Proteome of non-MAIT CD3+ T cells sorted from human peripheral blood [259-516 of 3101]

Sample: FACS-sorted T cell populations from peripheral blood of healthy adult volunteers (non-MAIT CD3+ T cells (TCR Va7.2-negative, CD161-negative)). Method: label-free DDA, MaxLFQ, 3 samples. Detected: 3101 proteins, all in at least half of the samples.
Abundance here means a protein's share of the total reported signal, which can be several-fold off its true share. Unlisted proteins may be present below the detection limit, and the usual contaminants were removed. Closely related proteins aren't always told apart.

| Gene name | Description | Share (%) |
| --- | --- | --- |
| UBE2N/UBE2NL | Ubiquitin-conjugating enzyme E2 N | 0.065 |
| GIMAP1 | GTPase IMAP family member 1 | 0.065 |
| SF3B1 | Splicing factor 3B subunit 1 | 0.064 |
| HDGF | Hepatoma-derived growth factor | 0.064 |
| RPS14 | Small ribosomal subunit protein uS11 | 0.063 |
| ACAA2 | 3-ketoacyl-CoA thiolase, mitochondrial | 0.063 |
| HNRNPUL2 | Heterogeneous nuclear ribonucleoprotein U-like protein 2 | 0.063 |
| RPL8 | Large ribosomal subunit protein uL2 | 0.063 |
| ALDH9A1 | 4-trimethylaminobutyraldehyde dehydrogenase | 0.063 |
| GSTK1 | Glutathione S-transferase kappa 1 | 0.063 |
| PRPF8 | Pre-mRNA-processing-splicing factor 8 | 0.063 |
| RPL10A | Large ribosomal subunit protein uL1 | 0.062 |
| CAND1 | Cullin-associated NEDD8-dissociated protein 1 | 0.062 |
| SRSF3 | Serine/arginine-rich splicing factor 3 | 0.062 |
| PPP2R1A | Serine/threonine-protein phosphatase 2A 65 kDa regulatory subunit A alpha isoform | 0.062 |
| S100A11 | Protein S100-A11 | 0.062 |
| RPL22 | Large ribosomal subunit protein eL22 | 0.062 |
| DIAPH1 | Protein diaphanous homolog 1 | 0.061 |
| SUB1 | Activated RNA polymerase II transcriptional coactivator p15 | 0.061 |
| APRT | Adenine phosphoribosyltransferase | 0.061 |
| SUCLG2 | Succinate--CoA ligase [GDP-forming] subunit beta, mitochondrial | 0.061 |
| RPL5 | Large ribosomal subunit protein uL18 | 0.06 |
| ABRACL | Costars family protein ABRACL | 0.06 |
| DBI | Acyl-CoA-binding protein | 0.06 |
| PGM2 | Phosphopentomutase | 0.06 |
| RPS25 | Small ribosomal subunit protein eS25 | 0.06 |
| RPL12 | Large ribosomal subunit protein uL11 | 0.06 |
| RPL23A | Large ribosomal subunit protein uL23 | 0.06 |
| RHOA | Transforming protein RhoA | 0.059 |
| CCAR2 | Cell cycle and apoptosis regulator protein 2 | 0.059 |
| CANX | Calnexin | 0.059 |
| SERBP1 | SERPINE1 mRNA-binding protein 1 | 0.058 |
| H1-4 | Histone H1.4 | 0.058 |
| GSR | Glutathione reductase, mitochondrial | 0.058 |
| EEF1D | Elongation factor 1-delta | 0.058 |
| PDCD4 | Programmed cell death protein 4 | 0.058 |
| ILF2 | Interleukin enhancer-binding factor 2 | 0.057 |
| ANXA11 | Annexin A11 | 0.057 |
| PABPC1 | Polyadenylate-binding protein 1 | 0.057 |
| MVP | Major vault protein | 0.057 |
| ATP5PO | ATP synthase peripheral stalk subunit OSCP, mitochondrial | 0.057 |
| RPS12 | Small ribosomal subunit protein eS12 | 0.057 |
| STK4 | Serine/threonine-protein kinase 4 | 0.057 |
| LCK | Tyrosine-protein kinase Lck | 0.057 |
| SSBP1 | Single-stranded DNA-binding protein, mitochondrial | 0.056 |
| RPL17 | Large ribosomal subunit protein uL22 | 0.056 |
| CAST | Calpastatin | 0.056 |
| KHSRP | Far upstream element-binding protein 2 | 0.055 |
| PRPF19 | Pre-mRNA-processing factor 19 | 0.055 |
| HCFC1 | Host cell factor 1 | 0.055 |
| EEF1G | Elongation factor 1-gamma | 0.055 |
| PSMA5 | Proteasome subunit alpha type-5 | 0.054 |
| SRP14 | Signal recognition particle 14 kDa protein | 0.054 |
| RPL21 | Large ribosomal subunit protein eL21 | 0.054 |
| DBNL | Drebrin-like protein | 0.054 |
| SLC25A3 | Solute carrier family 25 member 3 | 0.054 |
| ZAP70 | Tyrosine-protein kinase ZAP-70 | 0.054 |
| ABHD14B | Putative protein-lysine deacylase ABHD14B | 0.054 |
| RNH1 | Ribonuclease inhibitor | 0.053 |
| SND1 | Staphylococcal nuclease domain-containing protein 1 | 0.053 |
| PRDX3 | Thioredoxin-dependent peroxide reductase, mitochondrial | 0.053 |
| RPL23 | Large ribosomal subunit protein uL14 | 0.053 |
| RPL15 | Large ribosomal subunit protein eL15 | 0.052 |
| ARHGAP45 | Rho GTPase-activating protein 45 | 0.052 |
| DGKA | Diacylglycerol kinase alpha | 0.052 |
| RPS20 | Small ribosomal subunit protein uS10 | 0.051 |
| OGDH | 2-oxoglutarate dehydrogenase complex component E1 | 0.051 |
| SF3B2 | Splicing factor 3B subunit 2 | 0.051 |
| EIF5A/EIF5AL1 | Eukaryotic translation initiation factor 5A-1 | 0.051 |
| SDHA | Succinate dehydrogenase [ubiquinone] flavoprotein subunit, mitochondrial | 0.051 |
| ANP32A | Acidic leucine-rich nuclear phosphoprotein 32 family member A | 0.051 |
| SNRNP200 | U5 small nuclear ribonucleoprotein 200 kDa helicase | 0.05 |
| HMGA1 | High mobility group protein HMG-I/HMG-Y | 0.05 |
| DECR1 | 2,4-dienoyl-CoA reductase [(3E)-enoyl-CoA-producing], mitochondrial | 0.05 |
| PFKL | ATP-dependent 6-phosphofructokinase, liver type | 0.05 |
| PDCD6IP | Programmed cell death 6-interacting protein | 0.05 |
| SQOR | Sulfide:quinone oxidoreductase, mitochondrial | 0.05 |
| ARHGAP25 | Rho GTPase-activating protein 25 | 0.05 |
| RPA1 | Replication protein A 70 kDa DNA-binding subunit | 0.05 |
| RALY | RNA-binding protein Raly | 0.05 |
| VCL | Vinculin | 0.049 |
| RPL19 | Large ribosomal subunit protein eL19 | 0.049 |
| SRSF7 | Serine/arginine-rich splicing factor 7 | 0.049 |
| RPL14 | Large ribosomal subunit protein eL14 | 0.048 |
| RPLP1 | Large ribosomal subunit protein P1 | 0.048 |
| PRDX5 | Peroxiredoxin-5, mitochondrial | 0.048 |
| RPS6KA3 | Ribosomal protein S6 kinase alpha-3 | 0.048 |
| CORO7 | Coronin-7 | 0.048 |
| GBP1 | Guanylate-binding protein 1 | 0.048 |
| EFHD2 | EF-hand domain-containing protein D2 | 0.048 |
| CDC37 | Hsp90 co-chaperone Cdc37 | 0.048 |
| ANXA7 | Annexin A7 | 0.048 |
| HLA-B | HLA class I histocompatibility antigen, B alpha chain | 0.048 |
| AHCY | Adenosylhomocysteinase | 0.047 |
| STK10 | Serine/threonine-protein kinase 10 | 0.047 |
| HNRNPA0 | Heterogeneous nuclear ribonucleoprotein A0 | 0.047 |
| SF3A1 | Splicing factor 3A subunit 1 | 0.047 |
| BIN2 | Bridging integrator 2 | 0.047 |
| SEPTIN2 | Septin-2 | 0.047 |
| FLNB | Filamin-B | 0.047 |
| RPS16 | Small ribosomal subunit protein uS9 | 0.047 |
| EPRS1 | Bifunctional glutamate/proline--tRNA ligase | 0.046 |
| ANP32B | Acidic leucine-rich nuclear phosphoprotein 32 family member B | 0.046 |
| CNDP2 | Cytosolic non-specific dipeptidase | 0.046 |
| ITGB2 | Integrin beta-2 | 0.046 |
| SARS1 | Serine--tRNA ligase, cytoplasmic | 0.046 |
| UGP2 | UTP--glucose-1-phosphate uridylyltransferase | 0.046 |
| RPL24 | Large ribosomal subunit protein eL24 | 0.046 |
| ALYREF | THO complex subunit 4 | 0.046 |
| CTSD | Cathepsin D | 0.046 |
| SSB | Lupus La protein | 0.045 |
| FMNL1 | Formin-like protein 1 | 0.045 |
| DOCK2 | Dedicator of cytokinesis protein 2 | 0.045 |
| RPL30 | Large ribosomal subunit protein eL30 | 0.045 |
| SMC1A | Structural maintenance of chromosomes protein 1A | 0.045 |
| HNRNPUL1 | Heterogeneous nuclear ribonucleoprotein U-like protein 1 | 0.045 |
| MAPRE1 | Microtubule-associated protein RP/EB family member 1 | 0.045 |
| PSIP1 | PC4 and SFRS1-interacting protein | 0.045 |
| VASP | Vasodilator-stimulated phosphoprotein | 0.044 |
| RPS17 | Small ribosomal subunit protein eS17 | 0.044 |
| PNP | Purine nucleoside phosphorylase | 0.044 |
| USP5 | Ubiquitin carboxyl-terminal hydrolase 5 | 0.044 |
| UBE2I | SUMO-conjugating enzyme UBC9 | 0.044 |
| HADHB | Trifunctional enzyme subunit beta, mitochondrial | 0.044 |
| MT-CO2 | Cytochrome c oxidase subunit 2 | 0.044 |
| COPA | Coatomer subunit alpha | 0.044 |
| FYB1 | FYN-binding protein 1 | 0.044 |
| IMMT | MICOS complex subunit MIC60 | 0.044 |
| RPL34 | Large ribosomal subunit protein eL34 | 0.043 |
| PSMA1 | Proteasome subunit alpha type-1 | 0.043 |
| UQCRC1 | Cytochrome b-c1 complex subunit 1, mitochondrial | 0.043 |
| DHX15 | ATP-dependent RNA helicase DHX15 | 0.043 |
| AK2 | Adenylate kinase 2, mitochondrial | 0.043 |
| LBR | Delta(14)-sterol reductase LBR | 0.043 |
| CSK | Tyrosine-protein kinase CSK | 0.043 |
| DDX5 | Probable ATP-dependent RNA helicase DDX5 | 0.043 |
| PSMA7 | Proteasome subunit alpha type-7 | 0.042 |
| NME2/NME2P1 | Nucleoside diphosphate kinase B | 0.042 |
| HNRNPDL | Heterogeneous nuclear ribonucleoprotein D-like | 0.042 |
| PPP1CA | Serine/threonine-protein phosphatase PP1-alpha catalytic subunit | 0.042 |
| DDX1 | ATP-dependent RNA helicase DDX1 | 0.042 |
| HSPA4 | Heat shock 70 kDa protein 4 | 0.042 |
| RPL11 | Large ribosomal subunit protein uL5 | 0.042 |
| SH3BP1 | SH3 domain-binding protein 1 | 0.041 |
| RPS27 | Small ribosomal subunit protein eS27 | 0.041 |
| RAB1B/RAB1C | Ras-related protein Rab-1B | 0.041 |
| SH3BGRL | Adapter SH3BGRL | 0.041 |
| CLIP1 | CAP-Gly domain-containing linker protein 1 | 0.041 |
| DLST | Dihydrolipoyllysine-residue succinyltransferase component of 2-oxoglutarate dehydrogenase complex, mitochondrial | 0.04 |
| YWHAQ | 14-3-3 protein theta | 0.04 |
| DNM2 | Dynamin-2 | 0.04 |
| TPR | Nucleoprotein TPR | 0.04 |
| SFXN1 | Sideroflexin-1 | 0.04 |
| SMC3 | Structural maintenance of chromosomes protein 3 | 0.04 |
| PSMA6 | Proteasome subunit alpha type-6 | 0.04 |
| TRAF3IP3 | TRAF3-interacting JNK-activating modulator | 0.04 |
| SRP9 | Signal recognition particle 9 kDa protein | 0.039 |
| ALB | Albumin | 0.039 |
| COX4I1 | Cytochrome c oxidase subunit 4 isoform 1, mitochondrial | 0.039 |
| MAP4 | Microtubule-associated protein 4 | 0.039 |
| HMGN4 | High mobility group nucleosome-binding domain-containing protein 4 | 0.039 |
| IQGAP2 | Ras GTPase-activating-like protein IQGAP2 | 0.039 |
| CYRIB | CYFIP-related Rac1 interactor B | 0.039 |
| SARNP | SAP domain-containing ribonucleoprotein | 0.039 |
| WAS | Actin nucleation-promoting factor WAS | 0.039 |
| DNAJC8 | DnaJ homolog subfamily C member 8 | 0.039 |
| ADH5 | Alcohol dehydrogenase class-3 | 0.039 |
| TUBB8 | Tubulin beta-8 chain | 0.039 |
| RBBP4 | Histone-binding protein RBBP4 | 0.038 |
| RPL27 | Large ribosomal subunit protein eL27 | 0.038 |
| AKR1B1 | Aldo-keto reductase family 1 member B1 | 0.038 |
| RPL28 | Large ribosomal subunit protein eL28 | 0.038 |
| CBX3 | Chromobox protein homolog 3 | 0.038 |
| INPP5D | Phosphatidylinositol 3,4,5-trisphosphate 5-phosphatase 1 | 0.038 |
| EIF4A3 | Eukaryotic initiation factor 4A-III | 0.038 |
| PRPS1 | Ribose-phosphate pyrophosphokinase 1 | 0.038 |
| PAK2 | Serine/threonine-protein kinase PAK 2 | 0.037 |
| SNU13 | NHP2-like protein 1 | 0.037 |
| SUMO2 | Small ubiquitin-related modifier 2 | 0.037 |
| CSTB | Cystatin-B | 0.037 |
| LGALS1 | Galectin-1 | 0.037 |
| GNB1 | Guanine nucleotide-binding protein G(I)/G(S)/G(T) subunit beta-1 | 0.037 |
| VDAC1 | Non-selective voltage-gated ion channel VDAC1 | 0.037 |
| U2AF2 | Splicing factor U2AF 65 kDa subunit | 0.037 |
| CAPN1 | Calpain-1 catalytic subunit | 0.037 |
| RTCB | RNA-splicing ligase RtcB homolog | 0.037 |
| SNRPD2 | Small nuclear ribonucleoprotein Sm D2 | 0.036 |
| RBM3 | RNA-binding protein 3 | 0.036 |
| RGS10 | Regulator of G-protein signaling 10 | 0.036 |
| CD44 | CD44 antigen | 0.036 |
| ZYX | Zyxin | 0.036 |
| SF3B3 | Splicing factor 3B subunit 3 | 0.036 |
| NNT | NAD(P) transhydrogenase, mitochondrial | 0.036 |
| NPEPPS | Puromycin-sensitive aminopeptidase | 0.036 |
| EIF4H | Eukaryotic translation initiation factor 4H | 0.036 |
| PCMT1 | Protein-L-isoaspartate(D-aspartate) O-methyltransferase | 0.036 |
| NUTF2 | Nuclear transport factor 2 | 0.036 |
| UQCRC2 | Cytochrome b-c1 complex subunit 2, mitochondrial | 0.036 |
| PGLS | 6-phosphogluconolactonase | 0.036 |
| ELAVL1 | ELAV-like protein 1 | 0.035 |
| ADAR | Double-stranded RNA-specific adenosine deaminase | 0.035 |
| RBM14 | RNA-binding protein 14 | 0.035 |
| CRIP1 | Cysteine-rich protein 1 | 0.035 |
| RPL18A | Large ribosomal subunit protein eL20 | 0.035 |
| RASAL3 | RAS protein activator like-3 | 0.035 |
| CAPN2 | Calpain-2 catalytic subunit | 0.035 |
| NDUFS1 | NADH-ubiquinone oxidoreductase 75 kDa subunit, mitochondrial | 0.035 |
| RUVBL1 | RuvB-like 1 | 0.035 |
| KCNAB2 | Voltage-gated potassium channel subunit beta-2 | 0.035 |
| VDAC2 | Non-selective voltage-gated ion channel VDAC2 | 0.034 |
| GRB2 | Growth factor receptor-bound protein 2 | 0.034 |
| CRLF3 | Cytokine receptor-like factor 3 | 0.034 |
| IFI16 | Gamma-interferon-inducible protein 16 | 0.034 |
| MKI67 | Proliferation marker protein Ki-67 | 0.034 |
| PSMB1 | Proteasome subunit beta type-1 | 0.034 |
| PYGB | Glycogen phosphorylase, brain form | 0.034 |
| CAPNS1 | Calpain small subunit 1 | 0.034 |
| ECH1 | Delta(3,5)-Delta(2,4)-dienoyl-CoA isomerase, mitochondrial | 0.034 |
| API5 | Apoptosis inhibitor 5 | 0.034 |
| PGM1 | Phosphoglucomutase-1 | 0.034 |
| COX5B | Cytochrome c oxidase subunit 5B, mitochondrial | 0.033 |
| MAPK1 | Mitogen-activated protein kinase 1 | 0.033 |
| EIF3C/EIF3CL | Eukaryotic translation initiation factor 3 subunit C | 0.033 |
| LRPPRC | Leucine-rich PPR motif-containing protein, mitochondrial | 0.033 |
| HMGN1 | Non-histone chromosomal protein HMG-14 | 0.033 |
| PSMD2 | 26S proteasome non-ATPase regulatory subunit 2 | 0.033 |
| ATP5PD | ATP synthase peripheral stalk subunit d, mitochondrial | 0.033 |
| RPL27A | Large ribosomal subunit protein uL15 | 0.033 |
| PIP4K2A | Phosphatidylinositol 5-phosphate 4-kinase type-2 alpha | 0.033 |
| NAP1L1 | Nucleosome assembly protein 1-like 1 | 0.033 |
| TOR1AIP1 | Torsin-1A-interacting protein 1 | 0.032 |
| ACAT1 | Acetyl-CoA acetyltransferase, mitochondrial | 0.032 |
| FUS | RNA-binding protein FUS | 0.032 |
| SNRPD1 | Small nuclear ribonucleoprotein Sm D1 | 0.032 |
| KARS1 | Lysine--tRNA ligase | 0.032 |
| CBR1 | Carbonyl reductase [NADPH] 1 | 0.032 |
| GCN1 | Stalled ribosome sensor GCN1 | 0.032 |
| EWSR1 | RNA-binding protein EWS | 0.032 |
| SNRPA | U1 small nuclear ribonucleoprotein A | 0.032 |
| RAD23B | UV excision repair protein RAD23 homolog B | 0.032 |
| RPN1 | Dolichyl-diphosphooligosaccharide--protein glycosyltransferase subunit 1 | 0.032 |
| COPG1 | Coatomer subunit gamma-1 | 0.032 |
| KHDRBS1 | KH domain-containing, RNA-binding, signal transduction-associated protein 1 | 0.032 |
| SRSF2 | Serine/arginine-rich splicing factor 2 | 0.031 |
| BCAP31 | B-cell receptor-associated protein 31 | 0.031 |
| YWHAE | 14-3-3 protein epsilon | 0.031 |
| HMGN2 | Non-histone chromosomal protein HMG-17 | 0.031 |
| ATP5F1C | ATP synthase F(1) complex subunit gamma, mitochondrial | 0.031 |
| ARL6IP5 | PRA1 family protein 3 | 0.031 |
| ETFA | Electron transfer flavoprotein subunit alpha, mitochondrial | 0.031 |
| RUVBL2 | RuvB-like 2 | 0.031 |
| XPO1 | Exportin-1 | 0.031 |
| ACTA1 | Actin, alpha skeletal muscle | 0.031 |
| SF1 | Splicing factor 1 | 0.031 |
| ACLY | ATP-citrate synthase | 0.031 |
| SLFN5 | Schlafen family member 5 | 0.031 |
| GSTO1 | Glutathione S-transferase omega-1 | 0.03 |
| PSMC2 | 26S proteasome regulatory subunit 7 | 0.03 |